**Saccharomyces cerevisiae PTP3 Tyrosine-protein phosphatase 3**

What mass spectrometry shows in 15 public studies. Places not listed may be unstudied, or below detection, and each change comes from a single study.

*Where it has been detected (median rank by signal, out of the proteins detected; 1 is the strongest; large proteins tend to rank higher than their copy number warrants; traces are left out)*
- cultured cells: rank 2200 of 3900 (10 studies, middle half 2000 to 2700)

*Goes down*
- 2 h glycerol at 37°C vs glucose, wild type [Saccharomyces cerevisiae BY4741 cells]: 1.8-fold (n=4)

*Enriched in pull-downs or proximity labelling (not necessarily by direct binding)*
- DestniID-Odc1 proximity labeling vs empty-vector control [streptavidin pull-downs of desthiobiotin-labeled proteins from Saccharomyces cerevisiae cells]: quantified only in DestniID-Odc1 (n=3)

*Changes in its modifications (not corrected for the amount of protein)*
- S295 phosphorylation (P40048): nitrogen starvation vs exponential growth, wild type [Saccharomyces cerevisiae wild-type cells grown in synthetic dextrose complete medium]: 1.9-fold lower (n=6)
- S305 phosphorylation (P40048): rapamycin for 1 h vs untreated, in npr1 deletion cells [Saccharomyces cerevisiae cells grown in synthetic dextrose complete medium]: 1.5-fold lower (n=3)
- S305 phosphorylation (P40048): starvation vs exponential growth [Saccharomyces cerevisiae BY4741 cells]: 5-fold lower (n=2)
- S311 phosphorylation (P40048): starvation vs exponential growth [Saccharomyces cerevisiae BY4741 cells]: 10-fold lower (n=2)
- S368 phosphorylation (P40048): 8 days of starvation vs exponential growth, both untreated [Saccharomyces cerevisiae cells grown in SD medium]: 2.9-fold lower (n=3)
- S445 phosphorylation (P40048): rapamycin for 1 h vs untreated, in npr1 deletion cells [Saccharomyces cerevisiae cells grown in synthetic dextrose complete medium]: 1.8-fold lower (n=3)
- S445 phosphorylation (P40048): starvation vs exponential growth [Saccharomyces cerevisiae BY4741 cells]: quantified only in Exponential (n=2)
- S454 phosphorylation (P40048): nitrogen starvation vs exponential growth, wild type [Saccharomyces cerevisiae wild-type cells grown in synthetic dextrose complete medium]: 1.8-fold lower (n=6)
- S492 phosphorylation (P40048): 8 days of starvation vs exponential growth, both untreated [Saccharomyces cerevisiae cells grown in SD medium]: 8.6-fold lower (n=3)
- S492 phosphorylation (P40048): heat shock vs exponential growth, both untreated [Saccharomyces cerevisiae cells grown in SD medium]: 4.1-fold lower (n=3)
- S492 phosphorylation (P40048): starvation vs exponential growth [Saccharomyces cerevisiae BY4741 cells]: 3.6-fold lower (n=2)
- S58 phosphorylation (P40048): nitrogen starvation vs exponential growth, wild type [Saccharomyces cerevisiae wild-type cells grown in synthetic dextrose complete medium]: 1.8-fold lower (n=6)
- S67 phosphorylation (P40048): rapamycin for 1 h vs untreated, in npr1 deletion cells [Saccharomyces cerevisiae cells grown in synthetic dextrose complete medium]: 1.6-fold lower (n=3)